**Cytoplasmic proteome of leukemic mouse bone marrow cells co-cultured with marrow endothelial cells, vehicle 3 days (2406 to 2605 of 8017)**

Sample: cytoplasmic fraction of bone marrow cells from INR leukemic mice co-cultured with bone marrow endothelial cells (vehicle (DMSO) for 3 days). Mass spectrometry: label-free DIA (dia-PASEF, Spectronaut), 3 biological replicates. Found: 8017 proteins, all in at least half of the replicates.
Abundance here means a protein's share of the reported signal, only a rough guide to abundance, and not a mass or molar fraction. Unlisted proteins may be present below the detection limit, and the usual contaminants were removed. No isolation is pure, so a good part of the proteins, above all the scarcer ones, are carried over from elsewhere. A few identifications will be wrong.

| Rank | Gene name | Accession | Name | Amount (ppm) |
| --- | --- | --- | --- | --- |
| 2406 | Nelfe | P19426 | Negative elongation factor E | 46 |
| 2407 | Gatd1 | Q8BFQ8 | Glutamine amidotransferase-like class 1 domain-containing protein 1 | 46 |
| 2408 | RO60 | O08848 | RNA-binding protein Ro60 | 46 |
| 2409 | Smarcd1 | Q61466 | SWI/SNF-related matrix-associated actin-dependent regulator of chromatin subfamily D member 1 | 46 |
| 2410 | Rnf181 | Q9CY62 | E3 ubiquitin-protein ligase RNF181 | 46 |
| 2411 | Mtmr3 | Q8K296 | Phosphatidylinositol-3,5-bisphosphate 3-phosphatase MTMR3 | 46 |
| 2412 | Nosip | Q9D6T0 | Nitric oxide synthase-interacting protein | 46 |
| 2413 | Xpo4 | Q9ESJ0 | Exportin-4 | 46 |
| 2414 | Rgs18 | Q99PG4 | Regulator of G-protein signaling 18 | 46 |
| 2415 | Rfc1 | P35601 | Replication factor C subunit 1 | 46 |
| 2416 | Mid1ip1 | Q9CQ20 | Mid1-interacting protein 1 | 46 |
| 2417 | Wdr91 | Q7TMQ7 | WD repeat-containing protein 91 | 46 |
| 2418 | Ankzf1 | Q80UU1 | tRNA endonuclease ANKZF1 | 46 |
| 2419 | Ntan1 | Q64311 | Protein N-terminal asparagine amidohydrolase | 46 |
| 2420 | Rnf40 | Q3U319 | E3 ubiquitin-protein ligase BRE1B | 46 |
| 2421 | Wdr70 | Q3TWF6 | WD repeat-containing protein 70 | 46 |
| 2422 | Rgs10 | Q9CQE5 | Regulator of G-protein signaling 10 | 46 |
| 2423 | Srsf10 | Q9R0U0 | Serine/arginine-rich splicing factor 10 | 46 |
| 2424 | Parp9 | Q8CAS9 | Protein mono-ADP-ribosyltransferase PARP9 | 46 |
| 2425 | P4ha1 | Q60715 | Prolyl 4-hydroxylase subunit alpha-1 | 46 |
| 2426 | Shq1 | Q7TMX5 | Protein SHQ1 homolog | 46 |
| 2427 | Hgh1 | Q8C3I8 | Protein HGH1 homolog | 46 |
| 2428 | Cblb | Q3TTA7 | E3 ubiquitin-protein ligase CBL-B | 46 |
| 2429 | Lims1 | Q99JW4 | LIM and senescent cell antigen-like-containing domain protein 1 | 46 |
| 2430 | Vps28 | Q9D1C8 | Vacuolar protein sorting-associated protein 28 homolog | 46 |
| 2431 | Parp10 | Q8CIE4 | Protein mono-ADP-ribosyltransferase PARP10 | 45 |
| 2432 | Hmox1 | P14901 | Heme oxygenase 1 | 45 |
| 2433 | Lyn | P25911 | Tyrosine-protein kinase Lyn | 45 |
| 2434 | Ercc6l | Q8BHK9 | DNA excision repair protein ERCC-6-like | 45 |
| 2435 | Actr10 | Q9QZB7 | Actin-related protein 10 | 45 |
| 2436 | Appl2 | Q8K3G9 | DCC-interacting protein 13-beta | 45 |
| 2437 | Stk38 | Q91VJ4 | Serine/threonine-protein kinase 38 | 45 |
| 2438 | Smarcal1 | Q8BJL0 | SWI/SNF-related matrix-associated actin-dependent regulator of chromatin subfamily A-like protein 1 | 45 |
| 2439 | Casp2 | P29594 | Caspase-2 | 45 |
| 2440 | Gk | Q64516 | Glycerol kinase | 45 |
| 2441 | Chd5 | A2A8L1 | Chromodomain-helicase-DNA-binding protein 5 | 45 |
| 2442 | Scyl1 | Q9EQC5 | N-terminal kinase-like protein | 45 |
| 2443 | Cfap36 | Q8C6E0 | Cilia- and flagella-associated protein 36 | 45 |
| 2444 | Pnkp | Q9JLV6 | Bifunctional polynucleotide phosphatase/kinase | 45 |
| 2445 | Edc3 | Q8K2D3 | Enhancer of mRNA-decapping protein 3 | 45 |
| 2446 | Chm | Q9QXG2 | Rab proteins geranylgeranyltransferase component A 1 | 45 |
| 2447 | Ash2l | Q91X20 | Set1/Ash2 histone methyltransferase complex subunit ASH2 | 45 |
| 2448 | Bcat1 | P24288 | Branched-chain-amino-acid aminotransferase, cytosolic | 45 |
| 2449 | Rabgap1 | A2AWA9 | Rab GTPase-activating protein 1 | 45 |
| 2450 | Prkci | Q62074 | Protein kinase C iota type | 45 |
| 2451 | Vps51 | Q3UVL4 | Vacuolar protein sorting-associated protein 51 homolog | 45 |
| 2452 | Parg | O88622 | Poly(ADP-ribose) glycohydrolase | 45 |
| 2453 | Fadd | Q61160 | FAS-associated death domain protein | 45 |
| 2454 | S100a9 | P31725 | Protein S100-A9 | 45 |
| 2455 | Ube2q1 | Q7TSS2 | Ubiquitin-conjugating enzyme E2 Q1 | 45 |
| 2456 | Spast | Q9QYY8 | Spastin | 45 |
| 2457 | Ptgr3 | Q8BGC4 | Prostaglandin reductase-3 | 45 |
| 2458 | Tigar | Q8BZA9 | Fructose-2,6-bisphosphatase TIGAR | 45 |
| 2459 | Ncor1 | Q60974 | Nuclear receptor corepressor 1 | 44 |
| 2460 | Gabpb1 | Q00420 | GA-binding protein subunit beta-1 | 44 |
| 2461 | Eif1ax | Q8BMJ3 | Eukaryotic translation initiation factor 1A, X-chromosomal | 44 |
| 2462 | Ddx47 | Q9CWX9 | Probable ATP-dependent RNA helicase DDX47 | 44 |
| 2463 | Stap1 | Q9JM90 | Signal-transducing adaptor protein 1 | 44 |
| 2464 | Pfn2 | Q9JJV2 | Profilin-2 | 44 |
| 2465 | Atg2b | Q80XK6 | Autophagy-related protein 2 homolog B | 44 |
| 2466 | Ltv1 | Q6NSQ7 | Protein LTV1 homolog | 44 |
| 2467 | Myo1g | Q5SUA5 | Unconventional myosin-Ig | 44 |
| 2468 | Traf3ip3 | Q8C0G2 | TRAF3-interacting JNK-activating modulator | 44 |
| 2469 | Dpp7 | Q9ET22 | Dipeptidyl peptidase 2 | 44 |
| 2470 | Rsbn1 | Q80T69 | Lysine-specific demethylase 9 | 44 |
| 2471 | Uprt | B1AVZ0 | Uracil phosphoribosyltransferase homolog | 44 |
| 2472 | Tufm | Q8BFR5 | Elongation factor Tu, mitochondrial | 44 |
| 2473 | Dok1 | P97465 | Docking protein 1 | 44 |
| 2474 | Armc8 | Q9DBR3 | Armadillo repeat-containing protein 8 | 44 |
| 2475 | Tubgcp2 | Q921G8 | Gamma-tubulin complex component 2 | 44 |
| 2476 | Ovca2 | Q9D7E3 | Esterase OVCA2 | 44 |
| 2477 | Naa20 | P61600 | N-alpha-acetyltransferase 20 | 44 |
| 2478 | Sipa1l1 | Q8C0T5 | Signal-induced proliferation-associated 1-like protein 1 | 44 |
| 2479 | Exoc5 | Q3TPX4 | Exocyst complex component 5 | 44 |
| 2480 | Cox6c | Q9CPQ1 | Cytochrome c oxidase subunit 6C | 44 |
| 2481 | Rab5b | P61021 | Ras-related protein Rab-5B | 44 |
| 2482 | Erbin | Q80TH2 | Erbin | 44 |
| 2483 | Wdr48 | Q8BH57 | WD repeat-containing protein 48 | 44 |
| 2484 | Aqr | Q8CFQ3 | RNA helicase aquarius | 44 |
| 2485 | Itgb3 | O54890 | Integrin beta-3 | 44 |
| 2486 | Plekhf2 | Q91WB4 | Pleckstrin homology domain-containing family F member 2 | 44 |
| 2487 | Abcf3 | Q8K268 | ATP-binding cassette sub-family F member 3 | 44 |
| 2488 | Manba | Q8K2I4 | Beta-mannosidase | 44 |
| 2489 | Cox17 | P56394 | Cytochrome c oxidase copper chaperone | 44 |
| 2490 | Sap130 | Q8BIH0 | Histone deacetylase complex subunit SAP130 | 44 |
| 2491 | Yrdc | Q3U5F4 | Threonylcarbamoyl-AMP synthase | 44 |
| 2492 | Cda | P56389 | Cytidine deaminase | 44 |
| 2493 | Ppp2r2d | Q925E7 | Serine/threonine-protein phosphatase 2A 55 kDa regulatory subunit B delta isoform | 44 |
| 2494 | Matr3 | Q8K310 | Matrin-3 | 43 |
| 2495 | Hdac2 | P70288 | Histone deacetylase 2 | 43 |
| 2496 | Nt5c3a | Q9D020 | Cytosolic 5'-nucleotidase 3A | 43 |
| 2497 | Mob4 | Q6PEB6 | MOB-like protein phocein | 43 |
| 2498 | Fbxo6 | Q9QZN4 | F-box only protein 6 | 43 |
| 2499 | Cep55 | Q8BT07 | Centrosomal protein of 55 kDa | 43 |
| 2500 | Wdr37 | Q8CBE3 | WD repeat-containing protein 37 | 43 |
| 2501 | Htt | P42859 | Huntingtin | 43 |
| 2502 | Exoc6 | Q8R313 | Exocyst complex component 6 | 43 |
| 2503 | Fbp1 | Q9QXD6 | Fructose-1,6-bisphosphatase 1 | 43 |
| 2504 | Slfn9 | B1ARD6 | Schlafen family member 9 | 43 |
| 2505 | Patl1 | Q3TC46 | Protein PAT1 homolog 1 | 43 |
| 2506 | Phf6 | Q9D4J7 | PHD finger protein 6 | 43 |
| 2507 | Fancd2 | Q80V62 | Fanconi anemia group D2 protein homolog | 43 |
| 2508 | Tfrc | Q62351 | Transferrin receptor protein 1 | 43 |
| 2509 | Drap1 | Q9D6N5 | Dr1-associated corepressor | 43 |
| 2510 | Snx30 | Q8CE50 | Sorting nexin-30 | 43 |
| 2511 | Dync1li2 | Q6PDL0 | Cytoplasmic dynein 1 light intermediate chain 2 | 43 |
| 2512 | Epn1 | Q80VP1 | Epsin-1 | 43 |
| 2513 | Nubp1 | Q9R060 | Cytosolic Fe-S cluster assembly factor NUBP1 | 43 |
| 2514 | Son | Q9QX47 | Protein SON | 43 |
| 2515 | Ccdc50 | Q810U5 | Coiled-coil domain-containing protein 50 | 43 |
| 2516 | Ralb | Q9JIW9 | Ras-related protein Ral-B | 43 |
| 2517 | Myl6b | Q8CI43 | Myosin light chain 6B | 43 |
| 2518 | Cul4a | Q3TCH7 | Cullin-4A | 43 |
| 2519 | Nup98 | Q6PFD9 | Nuclear pore complex protein Nup98-Nup96 | 43 |
| 2520 | Klc4 | Q9DBS5 | Kinesin light chain 4 | 43 |
| 2521 | Vps35l | Q8BWQ6 | VPS35 endosomal protein-sorting factor-like | 43 |
| 2522 | Ptpn23 | Q6PB44 | Tyrosine-protein phosphatase non-receptor type 23 | 43 |
| 2523 | Trip10 | Q8CJ53 | Cdc42-interacting protein 4 | 43 |
| 2524 | Bag2 | Q91YN9 | BAG family molecular chaperone regulator 2 | 43 |
| 2525 | Rps6kb1 | Q8BSK8 | Ribosomal protein S6 kinase beta-1 | 43 |
| 2526 | Gopc | Q8BH60 | Golgi-associated PDZ and coiled-coil motif-containing protein | 43 |
| 2527 | Ppp1r2 | Q9DCL8 | Protein phosphatase inhibitor 2 | 43 |
| 2528 | Irak3 | Q8K4B2 | Interleukin-1 receptor-associated kinase 3 | 43 |
| 2529 | Ntmt1 | Q8R2U4 | N-terminal Xaa-Pro-Lys N-methyltransferase 1 | 43 |
| 2530 | Fchsd2 | Q3USJ8 | F-BAR and double SH3 domains protein 2 | 43 |
| 2531 | Map3k20 | Q9ESL4 | Mitogen-activated protein kinase kinase kinase 20 | 43 |
| 2532 | Rex1bd | Q9CYZ6 | Required for excision 1-B domain-containing protein | 43 |
| 2533 | Pcid2 | Q8BFV2 | PCI domain-containing protein 2 | 43 |
| 2534 | Fhl3 | Q9R059 | Four and a half LIM domains protein 3 | 43 |
| 2535 | Bphl | Q8R164 | Serine hydrolase BPHL | 43 |
| 2536 | Rcor2 | Q8C796 | REST corepressor 2 | 43 |
| 2537 | Nup62 | Q63850 | Nuclear pore glycoprotein p62 | 43 |
| 2538 | Stat4 | P42228 | Signal transducer and activator of transcription 4 | 43 |
| 2539 | Plrg1 | Q922V4 | Pleiotropic regulator 1 | 43 |
| 2540 | Vamp8 | O70404 | Vesicle-associated membrane protein 8 | 43 |
| 2541 | Ncapd3 | Q6ZQK0 | Condensin-2 complex subunit D3 | 42 |
| 2542 | Exosc6 | Q8BTW3 | Exosome complex component MTR3 | 42 |
| 2543 | Stag2 | O35638 | Cohesin subunit SA-2 | 42 |
| 2544 | Ndrg3 | Q9QYF9 | Protein NDRG3 | 42 |
| 2545 | Nhlrc2 | Q8BZW8 | NHL repeat-containing protein 2 | 42 |
| 2546 | Ddost | O54734 | Dolichyl-diphosphooligosaccharide--protein glycosyltransferase 48 kDa subunit | 42 |
| 2547 | Dbr1 | Q923B1 | Lariat debranching enzyme | 42 |
| 2548 | Rcor1 | Q8CFE3 | REST corepressor 1 | 42 |
| 2549 | Nup54 | Q8BTS4 | Nuclear pore complex protein Nup54 | 42 |
| 2550 | Trrap | Q80YV3 | Transformation/transcription domain-associated protein | 42 |
| 2551 | Riok3 | Q9DBU3 | Serine/threonine-protein kinase RIO3 | 42 |
| 2552 | Ubash3b | Q8BGG7 | Ubiquitin-associated and SH3 domain-containing protein B | 42 |
| 2553 | Chd4 | Q6PDQ2 | Chromodomain-helicase-DNA-binding protein 4 | 42 |
| 2554 | Tsen34 | Q8BMZ5 | tRNA-splicing endonuclease subunit Sen34 | 42 |
| 2555 | Polr3c | Q9D483 | DNA-directed RNA polymerase III subunit RPC3 | 42 |
| 2556 | Vdac3 | Q60931 | Non-selective voltage-gated ion channel VDAC3 | 42 |
| 2557 | Galns | Q571E4 | N-acetylgalactosamine-6-sulfatase | 42 |
| 2558 | Zwilch | Q8R060 | Protein zwilch homolog | 42 |
| 2559 | Dennd4b | Q3U1Y4 | DENN domain-containing protein 4B | 42 |
| 2560 | Hs1bp3 | Q3TC93 | HCLS1-binding protein 3 | 42 |
| 2561 | Rnf220 | Q6PDX6 | E3 ubiquitin-protein ligase Rnf220 | 42 |
| 2562 | Mrfap1 | Q9CQL7 | MORF4 family-associated protein 1 | 42 |
| 2563 | Mfap1a/Mfap1b | C0HKD8 | Microfibrillar-associated protein 1A | 42 |
| 2564 | Lztfl1 | Q9JHQ5 | Leucine zipper transcription factor-like protein 1 | 42 |
| 2565 | Arhgap6 | O54834 | Rho GTPase-activating protein 6 | 42 |
| 2566 | Eci1 | P42125 | Enoyl-CoA delta isomerase 1, mitochondrial | 42 |
| 2567 | Smarce1 | O54941 | SWI/SNF-related matrix-associated actin-dependent regulator of chromatin subfamily E member 1 | 42 |
| 2568 | Cog4 | Q8R1U1 | Conserved oligomeric Golgi complex subunit 4 | 42 |
| 2569 | Ubr2 | Q6WKZ8 | E3 ubiquitin-protein ligase UBR2 | 42 |
| 2570 | Rpn1 | Q91YQ5 | Dolichyl-diphosphooligosaccharide--protein glycosyltransferase subunit 1 | 42 |
| 2571 | Smyd5 | Q3TYX3 | Protein-lysine N-trimethyltransferase SMYD5 | 42 |
| 2572 | Rpap1 | Q80TE0 | RNA polymerase II-associated protein 1 | 42 |
| 2573 | Ube3c | Q80U95 | Ubiquitin-protein ligase E3C | 42 |
| 2574 | Trappc1 | Q5NCF2 | Trafficking protein particle complex subunit 1 | 42 |
| 2575 | Telo2 | Q9DC40 | Telomere length regulation protein TEL2 homolog | 42 |
| 2576 | Cog1 | Q9Z160 | Conserved oligomeric Golgi complex subunit 1 | 42 |
| 2577 | Exoc8 | Q6PGF7 | Exocyst complex component 8 | 42 |
| 2578 | Nudt14 | Q9D142 | Uridine diphosphate glucose pyrophosphatase NUDT14 | 42 |
| 2579 | Fes | P16879 | Tyrosine-protein kinase Fes/Fps | 42 |
| 2580 | Phkb | Q7TSH2 | Phosphorylase b kinase regulatory subunit beta | 42 |
| 2581 | Lrrc14 | Q8VC16 | Leucine-rich repeat-containing protein 14 | 42 |
| 2582 | Scarb1 | Q61009 | Scavenger receptor class B member 1 | 42 |
| 2583 | Rpp25l | Q99JH1 | Ribonuclease P protein subunit p25-like protein | 41 |
| 2584 | Itfg1 | Q99KW9 | T-cell immunomodulatory protein | 41 |
| 2585 | Polr1a | O35134 | DNA-directed RNA polymerase I subunit RPA1 | 41 |
| 2586 | Ptrhd1 | D3Z4S3 | Putative peptidyl-tRNA hydrolase PTRHD1 | 41 |
| 2587 | Lancl2 | Q9JJK2 | LanC-like protein 2 | 41 |
| 2588 | Mettl13 | Q91YR5 | eEF1A lysine and N-terminal methyltransferase | 41 |
| 2589 | Akt2 | Q60823 | RAC-beta serine/threonine-protein kinase | 41 |
| 2590 | Ski | Q60698 | Ski oncogene | 41 |
| 2591 | Tcerg1 | Q8CGF7 | Transcription elongation regulator 1 | 41 |
| 2592 | Rufy3 | Q9D394 | Protein RUFY3 | 41 |
| 2593 | Eea1 | Q8BL66 | Early endosome antigen 1 | 41 |
| 2594 | Fyn | P39688 | Tyrosine-protein kinase Fyn | 41 |
| 2595 | Ccnk | O88874 | Cyclin-K | 41 |
| 2596 | Erap1 | Q9EQH2 | Endoplasmic reticulum aminopeptidase 1 | 41 |
| 2597 | Fli1 | P26323 | Friend leukemia integration 1 transcription factor | 41 |
| 2598 | Spg21 | Q9CQC8 | Maspardin | 41 |
| 2599 | Fcsk | Q7TMC8 | L-fucose kinase | 41 |
| 2600 | Rab3gap2 | Q8BMG7 | Rab3 GTPase-activating protein non-catalytic subunit | 41 |
| 2601 | Pld3 | O35405 | 5'-3' exonuclease PLD3 | 41 |
| 2602 | Pck2 | Q8BH04 | Phosphoenolpyruvate carboxykinase [GTP], mitochondrial | 41 |
| 2603 | Ggct | Q9D7X8 | Gamma-glutamylcyclotransferase | 41 |
| 2604 | Myo1d | Q5SYD0 | Unconventional myosin-Id | 41 |
| 2605 | Uri1 | Q3TLD5 | Unconventional prefoldin RPB5 interactor | 41 |